Proteome of human LS1034 colorectal cancer cells carrying a control shRNA (rows 1–437 of 7868)

LS1034 is a human colorectal adenocarcinoma cell line that expresses POU5F1B, a hominid-specific retrogene related to OCT4 that is switched on in colorectal tumours from an endogenous retroviral promoter; unlike OCT4, POU5F1B was found in this study to be a membrane-enriched protein rather than a nuclear transcription factor. These cells carry a doxycycline-inducible non-targeting (scrambled) shRNA and serve as the control for POU5F1B knockdown. They were grown for about nine divisions in light SILAC medium and lysed as whole cells.

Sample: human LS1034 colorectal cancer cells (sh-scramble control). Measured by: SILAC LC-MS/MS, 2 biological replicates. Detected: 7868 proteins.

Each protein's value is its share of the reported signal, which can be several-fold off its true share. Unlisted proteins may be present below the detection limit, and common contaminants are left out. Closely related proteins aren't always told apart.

ACTB/ACTG1 (Actin, cytoplasmic 1): 19000 ppm; KRT8 (Keratin, type II cytoskeletal 8): 13000 ppm; GAPDH (Glyceraldehyde-3-phosphate dehydrogenase): 11000 ppm; HSPA8 (Heat shock cognate 71 kDa protein): 10000 ppm; H4C1 (Histone H4): 9100 ppm; HSP90AA1 (Heat shock protein HSP 90-alpha): 7200 ppm; ANXA2/ANXA2P2 (Annexin A2): 7000 ppm; KRT18 (Keratin, type I cytoskeletal 18): 6800 ppm; PKM (Pyruvate kinase PKM): 6700 ppm; ACTN4 (Alpha-actinin-4): 6600 ppm; PLEC (Plectin): 6400 ppm; TUBB4B (Tubulin beta-4B chain): 6300 ppm; HSPD1 (60 kDa heat shock protein, mitochondrial): 6000 ppm; HSP90AB1 (Heat shock protein HSP 90-beta): 5800 ppm; EEF1A1/EEF1A1P5 (Elongation factor 1-alpha 1): 5200 ppm; H2BC4/H2BC12L/H2BC12/… (Histone H2B type 1-C/E/F/G/I): 5200 ppm; LDHB (L-lactate dehydrogenase B chain): 5000 ppm; SPTAN1 (Spectrin alpha chain, non-erythrocytic 1): 4900 ppm; ENO1 (Alpha-enolase): 4600 ppm; FLNB (Filamin-B): 4400 ppm; SPTBN1 (Spectrin beta chain, non-erythrocytic 1): 4400 ppm.
TPI1 (Triosephosphate isomerase): 4400 ppm; HSPA9 (Stress-70 protein, mitochondrial): 4200 ppm; EEF2 (Elongation factor 2): 4100 ppm; FLNA (Filamin-A): 4000 ppm; AHNAK (Neuroblast differentiation-associated protein AHNAK): 3900 ppm; HSP90B1 (Endoplasmin): 3700 ppm; ATP5F1B (ATP synthase F(1) complex subunit beta, mitochondrial): 3600 ppm; CLTC (Clathrin heavy chain 1): 3600 ppm; LMNA (Prelamin-A/C): 3500 ppm; PGK1 (Phosphoglycerate kinase 1): 3500 ppm; KRT19 (Keratin, type I cytoskeletal 19): 3400 ppm; FASN (Fatty acid synthase): 3300 ppm; MYH9 (Myosin-9): 3300 ppm; KRT20 (Keratin, type I cytoskeletal 20): 3200 ppm; PPIA (Peptidyl-prolyl cis-trans isomerase A): 3200 ppm; DSP (Desmoplakin): 3100 ppm; CFL1 (Cofilin-1): 3000 ppm; PDIA3 (Protein disulfide-isomerase A3): 3000 ppm; MDH2 (Malate dehydrogenase, mitochondrial): 2800 ppm; ALDOA (Fructose-bisphosphate aldolase A): 2800 ppm; LDHA (L-lactate dehydrogenase A chain): 2800 ppm.
YWHAZ (14-3-3 protein zeta/delta): 2800 ppm; VCP (Transitional endoplasmic reticulum ATPase): 2700 ppm; IQGAP1 (Ras GTPase-activating-like protein IQGAP1): 2600 ppm; DYNC1H1 (Cytoplasmic dynein 1 heavy chain 1): 2500 ppm; NPM1 (Nucleophosmin): 2500 ppm; TKT (Transketolase): 2300 ppm; HSPA5 (Endoplasmic reticulum chaperone BiP): 2300 ppm; AHCY (Adenosylhomocysteinase): 2300 ppm; RPLP0 (Large ribosomal subunit protein uL10): 2200 ppm; VDAC1 (Non-selective voltage-gated ion channel VDAC1): 2100 ppm; EIF4A1 (Eukaryotic initiation factor 4A-I): 2100 ppm; NCL (Nucleolin): 2100 ppm; HSPA4 (Heat shock 70 kDa protein 4): 2000 ppm; LRPPRC (Leucine-rich PPR motif-containing protein, mitochondrial): 2000 ppm; PRKDC (DNA-dependent protein kinase catalytic subunit): 2000 ppm; RAB11B (Ras-related protein Rab-11B): 2000 ppm; PDIA4 (Protein disulfide-isomerase A4): 2000 ppm; CSE1L (Exportin-2): 2000 ppm; ATP5F1A (ATP synthase F(1) complex subunit alpha, mitochondrial): 2000 ppm; H3C1 (Histone H3.1): 2000 ppm; RAN (GTP-binding nuclear protein Ran): 2000 ppm.
HNRNPM (Heterogeneous nuclear ribonucleoprotein M): 1900 ppm; TXN (Thioredoxin): 1900 ppm; GDI2 (Rab GDP dissociation inhibitor beta): 1900 ppm; HNRNPU (Heterogeneous nuclear ribonucleoprotein U): 1900 ppm; HNRNPK (Heterogeneous nuclear ribonucleoprotein K): 1900 ppm; SLC25A6 (ADP/ATP translocase 3): 1800 ppm; CTNNA1 (Catenin alpha-1): 1800 ppm; CCT2 (T-complex protein 1 subunit beta): 1700 ppm; RPL7 (Large ribosomal subunit protein uL30): 1700 ppm; FKBP4 (Peptidyl-prolyl cis-trans isomerase FKBP4): 1700 ppm; P4HB (Protein disulfide-isomerase): 1600 ppm; H1-4/H1-1 (Histone H1.4): 1600 ppm; WDR1 (WD repeat-containing protein 1): 1600 ppm; RPS3 (Small ribosomal subunit protein uS3): 1600 ppm; GPI (Glucose-6-phosphate isomerase): 1600 ppm; GSTP1 (Glutathione S-transferase P): 1600 ppm; RPS2 (Small ribosomal subunit protein uS5): 1600 ppm; VIL1 (Villin-1): 1600 ppm; SFN (14-3-3 protein sigma): 1600 ppm; PPIB (Peptidyl-prolyl cis-trans isomerase B): 1600 ppm; MVP (Major vault protein): 1600 ppm.
UBA1 (Ubiquitin-like modifier-activating enzyme 1): 1600 ppm; LGALS3 (Galectin-3): 1500 ppm; DDX5 (Probable ATP-dependent RNA helicase DDX5): 1500 ppm; ATP1A1 (Sodium/potassium-transporting ATPase subunit alpha-1): 1500 ppm; HNRNPH1 (Heterogeneous nuclear ribonucleoprotein H): 1500 ppm; RPSA (Small ribosomal subunit protein uS2): 1500 ppm; RPS3A (Small ribosomal subunit protein eS1): 1500 ppm; CCT8 (T-complex protein 1 subunit theta): 1500 ppm; ANXA1 (Annexin A1): 1500 ppm; PRDX1 (Peroxiredoxin-1): 1500 ppm; NME2 (Nucleoside diphosphate kinase B): 1500 ppm; PABPC1 (Polyadenylate-binding protein 1): 1500 ppm; DHX9 (ATP-dependent RNA helicase A): 1500 ppm; CCT5 (T-complex protein 1 subunit epsilon): 1400 ppm; LMNB1 (Lamin-B1): 1400 ppm; RDX (Radixin): 1400 ppm; H2AC14/H2AC12/H2AJ/… (Histone H2A type 1-J): 1400 ppm; PFN1 (Profilin-1): 1400 ppm; JUP (Junction plakoglobin): 1400 ppm; STIP1 (Stress-induced-phosphoprotein 1): 1400 ppm; PA2G4 (Proliferation-associated protein 2G4): 1400 ppm.
RPS4X (Small ribosomal subunit protein eS4, X isoform): 1400 ppm; H1-5 (Histone H1.5): 1400 ppm; DPYSL2 (Dihydropyrimidinase-related protein 2): 1400 ppm; VCL (Vinculin): 1400 ppm; CLIC1 (Chloride intracellular channel protein 1): 1400 ppm; PHB1 (Prohibitin 1): 1400 ppm; EEF1G (Elongation factor 1-gamma): 1400 ppm; PHB2 (Prohibitin-2): 1300 ppm; RPN1 (Dolichyl-diphosphooligosaccharide--protein glycosyltransferase subunit 1): 1300 ppm; RPL10A (Large ribosomal subunit protein uL1): 1300 ppm; SERPINH1 (Serpin H1): 1300 ppm; PRDX5 (Peroxiredoxin-5, mitochondrial): 1300 ppm; CCT6A (T-complex protein 1 subunit zeta): 1300 ppm; TRAP1 (Heat shock protein 75 kDa, mitochondrial): 1300 ppm; TUFM (Elongation factor Tu, mitochondrial): 1300 ppm; RACK1 (Small ribosomal subunit protein RACK1): 1300 ppm; HSPH1 (Heat shock protein 105 kDa): 1300 ppm; HNRNPA1/HNRNPA1L3 (Heterogeneous nuclear ribonucleoprotein A1): 1200 ppm; DPYSL3 (Dihydropyrimidinase-related protein 3): 1200 ppm; ALDH2 (Aldehyde dehydrogenase, mitochondrial): 1200 ppm; RPS8 (Small ribosomal subunit protein eS8): 1200 ppm.
RPL6 (Large ribosomal subunit protein eL6): 1200 ppm; PRDX2 (Peroxiredoxin-2): 1200 ppm; RPL7A (Large ribosomal subunit protein eL8): 1200 ppm; CCT3 (T-complex protein 1 subunit gamma): 1200 ppm; TLN1 (Talin-1): 1200 ppm; ILF3 (Interleukin enhancer-binding factor 3): 1200 ppm; NUMA1 (Nuclear mitotic apparatus protein 1): 1200 ppm; KPNB1 (Importin subunit beta-1): 1200 ppm; GLS (Glutaminase kidney isoform, mitochondrial): 1200 ppm; PPA1 (Inorganic pyrophosphatase): 1200 ppm; PGAM1 (Phosphoglycerate mutase 1): 1200 ppm; S100A6 (Protein S100-A6): 1200 ppm; COPA (Coatomer subunit alpha): 1200 ppm; CALR (Calreticulin): 1200 ppm; CTNNB1 (Catenin beta-1): 1200 ppm; HYOU1 (Hypoxia up-regulated protein 1): 1200 ppm; TRIM28 (Transcription intermediary factor 1-beta): 1200 ppm; HADHA (Trifunctional enzyme subunit alpha, mitochondrial): 1100 ppm; LGALS4 (Galectin-4): 1100 ppm; RPL3 (Large ribosomal subunit protein uL3): 1100 ppm; PCNA (Proliferating cell nuclear antigen): 1100 ppm.
PCBP1 (Poly(rC)-binding protein 1): 1100 ppm; ATP2A2 (Sarcoplasmic/endoplasmic reticulum calcium ATPase 2): 1100 ppm; HNRNPD (Heterogeneous nuclear ribonucleoprotein D0): 1100 ppm; CAND1 (Cullin-associated NEDD8-dissociated protein 1): 1100 ppm; YWHAE (14-3-3 protein epsilon): 1100 ppm; DPEP1 (Dipeptidase 1): 1100 ppm; RPS27A/UBC (Ubiquitin-ribosomal protein eS31 fusion protein): 1100 ppm; RPL4 (Large ribosomal subunit protein uL4): 1100 ppm; RPL18 (Large ribosomal subunit protein eL18): 1100 ppm; HNRNPR (Heterogeneous nuclear ribonucleoprotein R): 1100 ppm; YWHAB (14-3-3 protein beta/alpha): 1100 ppm; TCP1 (T-complex protein 1 subunit alpha): 1100 ppm; CCT7 (T-complex protein 1 subunit eta): 1100 ppm; PDCD6IP (Programmed cell death 6-interacting protein): 1100 ppm; CAPN1 (Calpain-1 catalytic subunit): 1000 ppm; MKI67 (Proliferation marker protein Ki-67): 1000 ppm; MACROH2A1 (Core histone macro-H2A.1): 1000 ppm; PTBP1 (Polypyrimidine tract-binding protein 1): 1000 ppm; TJP2 (Tight junction protein 2): 1000 ppm; ETFA (Electron transfer flavoprotein subunit alpha, mitochondrial): 1000 ppm; HSPA1B/HSPA1A (Heat shock 70 kDa protein 1B): 1000 ppm.
MTHFD1 (C-1-tetrahydrofolate synthase, cytoplasmic): 1000 ppm; RPL5 (Large ribosomal subunit protein uL18): 1000 ppm; ATIC (Bifunctional purine biosynthesis protein ATIC): 1000 ppm; RRBP1 (Ribosome-binding protein 1): 1000 ppm; SFPQ (Splicing factor, proline- and glutamine-rich): 1000 ppm; PRPF8 (Pre-mRNA-processing-splicing factor 8): 1000 ppm; ACADVL (Very long-chain specific acyl-CoA dehydrogenase, mitochondrial): 990 ppm; EEF1B2 (Elongation factor 1-beta): 980 ppm; SERPINB1 (Leukocyte elastase inhibitor): 960 ppm; PARP1 (Poly [ADP-ribose] polymerase 1): 950 ppm; S100A11 (Protein S100-A11): 940 ppm; HSD17B4 (Peroxisomal multifunctional enzyme type 2): 940 ppm; HNRNPA2B1 (Heterogeneous nuclear ribonucleoproteins A2/B1): 930 ppm; GANAB (Neutral alpha-glucosidase AB): 930 ppm; RPL17 (Large ribosomal subunit protein uL22): 920 ppm; KARS1 (Lysine--tRNA ligase): 920 ppm; COPB1 (Coatomer subunit beta): 920 ppm; PSME1 (Proteasome activator complex subunit 1): 920 ppm; TALDO1 (Transaldolase): 910 ppm; HSPE1 (10 kDa heat shock protein, mitochondrial): 910 ppm; RPL23 (Large ribosomal subunit protein uL14): 900 ppm.
ACTR3 (Actin-related protein 3): 900 ppm; ACLY (ATP-citrate synthase): 900 ppm; CANX (Calnexin): 900 ppm; IPO5 (Importin-5): 900 ppm; XRCC6 (X-ray repair cross-complementing protein 6): 900 ppm; EIF3A (Eukaryotic translation initiation factor 3 subunit A): 890 ppm; PPP2R1A (Serine/threonine-protein phosphatase 2A 65 kDa regulatory subunit A alpha isoform): 890 ppm; PSMA7 (Proteasome subunit alpha type-7): 890 ppm; SND1 (Staphylococcal nuclease domain-containing protein 1): 880 ppm; RPL15 (Large ribosomal subunit protein eL15): 880 ppm; SORD (Sorbitol dehydrogenase): 880 ppm; HNRNPL (Heterogeneous nuclear ribonucleoprotein L): 880 ppm; USP5 (Ubiquitin carboxyl-terminal hydrolase 5): 880 ppm; NPEPPS (Puromycin-sensitive aminopeptidase): 870 ppm; EIF5A/EIF5AL1/EIF5A2 (Eukaryotic translation initiation factor 5A-1): 870 ppm; RPS9 (Small ribosomal subunit protein uS4): 860 ppm; H3-7 (Histone H3-7): 860 ppm; FDFT1 (Squalene synthase): 860 ppm; RPS7 (Small ribosomal subunit protein eS7): 860 ppm; CTSB (Cathepsin B): 860 ppm; SNRNP200 (U5 small nuclear ribonucleoprotein 200 kDa helicase): 860 ppm.
CCT4 (T-complex protein 1 subunit delta): 860 ppm; ACAD9 (Complex I assembly factor ACAD9, mitochondrial): 850 ppm; HNRNPF (Heterogeneous nuclear ribonucleoprotein F): 850 ppm; IMMT (MICOS complex subunit MIC60): 850 ppm; ALDH18A1 (Delta-1-pyrroline-5-carboxylate synthase): 840 ppm; DDX3X (ATP-dependent RNA helicase DDX3X): 840 ppm; MATR3 (Matrin-3): 840 ppm; PDIA6 (Protein disulfide-isomerase A6): 840 ppm; SQOR (Sulfide:quinone oxidoreductase, mitochondrial): 830 ppm; NOP2 (28S rRNA (cytosine(4447)-C(5))-methyltransferase): 830 ppm; RPL12 (Large ribosomal subunit protein uL11): 820 ppm; CNDP2 (Cytosolic non-specific dipeptidase): 810 ppm; HNRNPC (Heterogeneous nuclear ribonucleoproteins C1/C2): 810 ppm; STAT1 (Signal transducer and activator of transcription 1-alpha/beta): 800 ppm; ETFB (Electron transfer flavoprotein subunit beta): 800 ppm; RARS1 (Arginine--tRNA ligase, cytoplasmic): 790 ppm; PAICS (Bifunctional phosphoribosylaminoimidazole carboxylase/phosphoribosylaminoimidazole succinocarboxamide synthetase): 790 ppm; GCN1 (Stalled ribosome sensor GCN1): 790 ppm; TUBB (Tubulin beta chain): 790 ppm; PSMD11 (26S proteasome non-ATPase regulatory subunit 11): 780 ppm; PTGES3 (Prostaglandin E synthase 3): 780 ppm.
PSMA5 (Proteasome subunit alpha type-5): 780 ppm; RPLP2 (Large ribosomal subunit protein P2): 780 ppm; RPL11 (Large ribosomal subunit protein uL5): 780 ppm; IARS1 (Isoleucine--tRNA ligase, cytoplasmic): 780 ppm; ACAT1 (Acetyl-CoA acetyltransferase, mitochondrial): 780 ppm; HEXB (Beta-hexosaminidase subunit beta): 770 ppm; RPL13 (Large ribosomal subunit protein eL13): 770 ppm; DARS1 (Aspartate--tRNA ligase, cytoplasmic): 770 ppm; TOP1 (DNA topoisomerase 1): 770 ppm; ANP32A (Acidic leucine-rich nuclear phosphoprotein 32 family member A): 760 ppm; DDX39B (Spliceosome RNA helicase DDX39B): 760 ppm; GLUD1/GLUD2 (Glutamate dehydrogenase 1, mitochondrial): 760 ppm; GDA (Guanine deaminase): 760 ppm; LTA4H (Leukotriene A-4 hydrolase): 750 ppm; GMPS (GMP synthase [glutamine-hydrolyzing]): 750 ppm; RPN2 (Dolichyl-diphosphooligosaccharide--protein glycosyltransferase subunit 2): 750 ppm; FAT1 (Protocadherin Fat 1): 740 ppm; COPG1 (Coatomer subunit gamma-1): 740 ppm; CDH17 (Cadherin-17): 740 ppm; MAP4 (Microtubule-associated protein 4): 740 ppm; DDX21 (Nucleolar RNA helicase 2): 740 ppm.
HMGB1/HMGB1P1 (High mobility group protein B1): 740 ppm; RPL14 (Large ribosomal subunit protein eL14): 740 ppm; ACTN1 (Alpha-actinin-1): 740 ppm; GOT2 (Aspartate aminotransferase, mitochondrial): 740 ppm; RPS18 (Small ribosomal subunit protein uS13): 730 ppm; MYL6 (Myosin light polypeptide 6): 730 ppm; NONO (Non-POU domain-containing octamer-binding protein): 720 ppm; EIF2S3/EIF2S3B (Eukaryotic translation initiation factor 2 subunit 3): 720 ppm; EPRS1 (Bifunctional glutamate/proline--tRNA ligase): 720 ppm; EIF3C/EIF3CL (Eukaryotic translation initiation factor 3 subunit C): 710 ppm; FH (Fumarate hydratase, mitochondrial): 710 ppm; COPB2 (Coatomer subunit beta'): 710 ppm; STRAP (Serine-threonine kinase receptor-associated protein): 710 ppm; IMPDH2 (Inosine-5'-monophosphate dehydrogenase 2): 710 ppm; CAD (Multifunctional protein CAD): 700 ppm; RPL27A (Large ribosomal subunit protein uL15): 700 ppm; OLA1 (Obg-like ATPase 1): 700 ppm; CTNND1 (Catenin delta-1): 700 ppm; KHSRP (Far upstream element-binding protein 2): 690 ppm; GSN (Gelsolin): 690 ppm; LAP3 (Cytosol aminopeptidase): 690 ppm.
UQCRC1 (Cytochrome b-c1 complex subunit 1, mitochondrial): 690 ppm; AHSA1 (Activator of 90 kDa heat shock protein ATPase homolog 1): 690 ppm; RAB7A (Ras-related protein Rab-7a): 690 ppm; PRDX6 (Peroxiredoxin-6): 680 ppm; CAP1 (Adenylyl cyclase-associated protein 1): 680 ppm; FABP5 (Fatty acid-binding protein 5): 680 ppm; RUVBL1 (RuvB-like 1): 680 ppm; SF3B1 (Splicing factor 3B subunit 1): 670 ppm; SHMT2 (Serine hydroxymethyltransferase, mitochondrial): 670 ppm; SSB (Lupus La protein): 670 ppm; ARF5 (ADP-ribosylation factor 5): 660 ppm; EZR (Ezrin): 660 ppm; SYNCRIP (Heterogeneous nuclear ribonucleoprotein Q): 660 ppm; TPM4 (Tropomyosin alpha-4 chain): 660 ppm; ACTR2 (Actin-related protein 2): 660 ppm; RAB1A (Ras-related protein Rab-1A): 660 ppm; UBE2N/UBE2NL (Ubiquitin-conjugating enzyme E2 N): 660 ppm; GART (Trifunctional purine biosynthetic protein adenosine-3): 660 ppm; ARPC2 (Actin-related protein 2/3 complex subunit 2): 650 ppm; ACO2 (Aconitate hydratase, mitochondrial): 650 ppm; IDH1 (Isocitrate dehydrogenase [NADP] cytoplasmic): 650 ppm.
RPL8 (Large ribosomal subunit protein uL2): 650 ppm; XPO1 (Exportin-1): 650 ppm; KTN1 (Kinectin): 650 ppm; RPS13 (Small ribosomal subunit protein uS15): 650 ppm; HSPA6/HSPA7 (Heat shock 70 kDa protein 6): 650 ppm; CTTN (Src substrate cortactin): 650 ppm; PRKCSH (Glucosidase 2 subunit beta): 650 ppm; PRMT1 (Protein arginine N-methyltransferase 1): 630 ppm; ILF2 (Interleukin enhancer-binding factor 2): 630 ppm; BCAP31 (B-cell receptor-associated protein 31): 630 ppm; TAGLN2 (Transgelin-2): 630 ppm; PPP1CA (Serine/threonine-protein phosphatase PP1-alpha catalytic subunit): 630 ppm; DSTN (Destrin): 630 ppm; AARS1 (Alanine--tRNA ligase, cytoplasmic): 630 ppm; RPL18A (Large ribosomal subunit protein eL20): 620 ppm; RUVBL2 (RuvB-like 2): 620 ppm; EIF3L (Eukaryotic translation initiation factor 3 subunit L): 620 ppm; HARS1 (Histidine--tRNA ligase, cytoplasmic): 620 ppm; ABCB1 (ATP-dependent translocase ABCB1): 610 ppm; SLC25A5 (ADP/ATP translocase 2): 610 ppm; ST13/ST13P5/ST13P4 (Hsc70-interacting protein): 610 ppm.
EPPK1 (Epiplakin): 600 ppm; DPP3 (Dipeptidyl peptidase 3): 600 ppm; RBBP7 (Histone-binding protein RBBP7): 600 ppm; XRCC5 (X-ray repair cross-complementing protein 5): 600 ppm; CD9 (CD9 antigen): 600 ppm; S100A10 (Protein S100-A10): 600 ppm; HDGF (Hepatoma-derived growth factor): 600 ppm; RPL13A/RPL13AP3 (Large ribosomal subunit protein uL13): 600 ppm; PSMA6 (Proteasome subunit alpha type-6): 600 ppm; PYGB (Glycogen phosphorylase, brain form): 600 ppm; EPB41L2 (Band 4.1-like protein 2): 600 ppm; S100A4 (Protein S100-A4): 590 ppm; TPR (Nucleoprotein TPR): 590 ppm; ATL3 (Atlastin-3): 590 ppm; ARCN1 (Coatomer subunit delta): 590 ppm; CAT (Catalase): 590 ppm; NIBAN2 (Protein Niban 2): 590 ppm; RPL24 (Large ribosomal subunit protein eL24): 590 ppm; ITGB4 (Integrin beta-4): 590 ppm; DDB1 (DNA damage-binding protein 1): 590 ppm; SF3B3 (Splicing factor 3B subunit 3): 580 ppm.
SET (Protein SET): 580 ppm; PRDX3 (Thioredoxin-dependent peroxide reductase, mitochondrial): 580 ppm; VPS35 (Vacuolar protein sorting-associated protein 35): 580 ppm; RPS15A (Small ribosomal subunit protein uS8): 580 ppm; RBMX (RNA-binding motif protein, X chromosome): 580 ppm; SUPT16H (FACT complex subunit SPT16): 570 ppm; SLC3A2 (Amino acid transporter heavy chain SLC3A2): 570 ppm; PEBP1 (Phosphatidylethanolamine-binding protein 1): 570 ppm; HSPB1 (Heat shock protein beta-1): 570 ppm; CSNK2A1/CSNK2A3 (Casein kinase II subunit alpha): 570 ppm; CALM3/CALM2/CALM1 (Calmodulin-3): 560 ppm; QARS1 (Glutamine--tRNA ligase): 560 ppm; CS (Citrate synthase, mitochondrial): 560 ppm; ERP44 (Endoplasmic reticulum resident protein 44): 560 ppm; UGDH (UDP-glucose 6-dehydrogenase): 560 ppm; ROCK2 (Rho-associated protein kinase 2): 560 ppm; KIF5B (Kinesin-1 heavy chain): 560 ppm; DSG2 (Desmoglein-2): 550 ppm; CSDE1 (Cold shock domain-containing protein E1): 550 ppm; TUBB3 (Tubulin beta-3 chain): 550 ppm; RPS20 (Small ribosomal subunit protein uS10): 550 ppm.
G3BP1 (Ras GTPase-activating protein-binding protein 1): 550 ppm; LASP1 (LIM and SH3 domain protein 1): 550 ppm; APMAP (Adipocyte plasma membrane-associated protein): 550 ppm; TXNDC5 (Thioredoxin domain-containing protein 5): 550 ppm; RNH1 (Ribonuclease inhibitor): 550 ppm; ANXA4 (Annexin A4): 540 ppm; HNRNPUL2 (Heterogeneous nuclear ribonucleoprotein U-like protein 2): 540 ppm; RPS17 (Small ribosomal subunit protein eS17): 540 ppm; NAP1L1 (Nucleosome assembly protein 1-like 1): 540 ppm; ARHGDIA (Rho GDP-dissociation inhibitor 1): 540 ppm; USP7 (Ubiquitin carboxyl-terminal hydrolase 7): 540 ppm; EEA1 (Early endosome antigen 1): 530 ppm; DDX1 (ATP-dependent RNA helicase DDX1): 530 ppm; VARS1 (Valine--tRNA ligase): 530 ppm; HSD17B10 (3-hydroxyacyl-CoA dehydrogenase type-2): 530 ppm; CHD4 (Chromodomain-helicase-DNA-binding protein 4): 530 ppm; DHX15 (ATP-dependent RNA helicase DHX15): 530 ppm; MYH14 (Myosin-14): 530 ppm; STOML2 (Stomatin-like protein 2, mitochondrial): 530 ppm; TUBAL3 (Tubulin alpha chain-like 3): 530 ppm; RAD23B (UV excision repair protein RAD23 homolog B): 530 ppm.
CTSD (Cathepsin D): 530 ppm; YWHAG (14-3-3 protein gamma): 520 ppm; MAT2A (S-adenosylmethionine synthase isoform type-2): 520 ppm; PNP (Purine nucleoside phosphorylase): 520 ppm; MCM3 (DNA replication licensing factor MCM3): 520 ppm; GSS (Glutathione synthetase): 520 ppm; SLC12A2 (Solute carrier family 12 member 2): 520 ppm; RPL26 (Large ribosomal subunit protein uL24): 510 ppm; AP2B1 (AP-2 complex subunit beta): 510 ppm; MYL12A/MYL12B/MYL9 (Myosin regulatory light chain 12A): 510 ppm; RPS19 (Small ribosomal subunit protein eS19): 510 ppm; PSMA3 (Proteasome subunit alpha type-3): 510 ppm; PLS1 (Plastin-1): 510 ppm; ANXA3 (Annexin A3): 510 ppm; RAD50 (DNA repair protein RAD50): 510 ppm; GSPT1 (Eukaryotic peptide chain release factor GTP-binding subunit ERF3A): 510 ppm; GFPT1 (Glutamine--fructose-6-phosphate aminotransferase [isomerizing] 1): 510 ppm; RAB6A/RAB6B (Ras-related protein Rab-6A): 500 ppm; SEPTIN9 (Septin-9): 500 ppm; RPL23A (Large ribosomal subunit protein uL23): 500 ppm; ALDH7A1 (Alpha-aminoadipic semialdehyde dehydrogenase): 500 ppm.
HMOX2 (Heme oxygenase 2): 500 ppm; IARS2 (Isoleucine--tRNA ligase, mitochondrial): 500 ppm; ETF1 (Eukaryotic peptide chain release factor subunit 1): 500 ppm; CAPRIN1 (Caprin-1): 500 ppm; PSMC5 (26S proteasome regulatory subunit 8): 490 ppm; HMGB2 (High mobility group protein B2): 490 ppm; RPL31 (Large ribosomal subunit protein eL31): 490 ppm; SERBP1 (SERPINE1 mRNA-binding protein 1): 490 ppm; RPL27 (Large ribosomal subunit protein eL27): 490 ppm; GOT1 (Aspartate aminotransferase, cytoplasmic): 490 ppm; LMNB2 (Lamin-B2): 490 ppm; CAPNS1 (Calpain small subunit 1): 490 ppm; PDXDC1 (Pyridoxal-dependent decarboxylase domain-containing protein 1): 490 ppm; RAB14 (Ras-related protein Rab-14): 490 ppm; RPL36 (Large ribosomal subunit protein eL36): 480 ppm; EFTUD2 (116 kDa U5 small nuclear ribonucleoprotein component): 480 ppm; GLG1 (Golgi apparatus protein 1): 480 ppm; FUBP1 (Far upstream element-binding protein 1): 480 ppm; LGALS3BP (Galectin-3-binding protein): 480 ppm; MCM4 (DNA replication licensing factor MCM4): 480 ppm; SUCLG2 (Succinate--CoA ligase [GDP-forming] subunit beta, mitochondrial): 480 ppm.
YARS1 (Tyrosine--tRNA ligase, cytoplasmic): 480 ppm; UGGT1 (UDP-glucose:glycoprotein glucosyltransferase 1): 480 ppm; TARS1 (Threonine--tRNA ligase 1, cytoplasmic): 470 ppm; PSMD13 (26S proteasome non-ATPase regulatory subunit 13): 470 ppm; PALM2AKAP2 (PALM2-AKAP2 fusion protein): 470 ppm; DLAT (Dihydrolipoyllysine-residue acetyltransferase component of pyruvate dehydrogenase complex, mitochondrial): 470 ppm; PPA2 (Inorganic pyrophosphatase 2, mitochondrial): 470 ppm; DDX6 (Probable ATP-dependent RNA helicase DDX6): 470 ppm; NASP (Nuclear autoantigenic sperm protein): 470 ppm; APEH (Acylamino-acid-releasing enzyme): 460 ppm; RPS12 (Small ribosomal subunit protein eS12): 460 ppm; LARP1 (La-related protein 1): 460 ppm; GARS1 (Glycine--tRNA ligase): 460 ppm; RPS27L (Ribosomal protein eS27-like): 460 ppm; CKAP5 (Cytoskeleton-associated protein 5): 460 ppm; EIF4A3 (Eukaryotic initiation factor 4A-III): 460 ppm; MDH1 (Malate dehydrogenase, cytoplasmic): 460 ppm.

The most abundant proteins are cytoskeletal, glycolytic and chaperone housekeeping proteins such as actin, GAPDH, HSPA8 and pyruvate kinase. Simple-epithelial keratins KRT8, KRT18, KRT19 and the intestinal keratin KRT20 rank high, consistent with the line's colonic epithelial origin, as does desmoplakin.